**TCDM_01809 Choline/carnitine acyltransferase domain-containing protein, Trypanosoma cruzi [V5BP17]**

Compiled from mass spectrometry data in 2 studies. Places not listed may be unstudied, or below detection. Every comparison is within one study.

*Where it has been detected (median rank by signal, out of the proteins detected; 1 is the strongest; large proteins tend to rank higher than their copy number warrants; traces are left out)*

cultured cells (Trypanosoma cruzi with Rattus norvegicus) — no. 1700 of 3100 (1 study)
cultured cells — no. 1800 of 3400 (2 studies, 1500 to 2200)

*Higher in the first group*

cell-derived trypomastigotes vs epimastigotes — Trypanosoma cruzi Sylvio X10 cell culture-derived trypomastigotes from infected H9-C2 cardiomyocyte cultures vs Trypanosoma cruzi Sylvio X10 epimastigotes from axenic culture — 2.4x (n=4)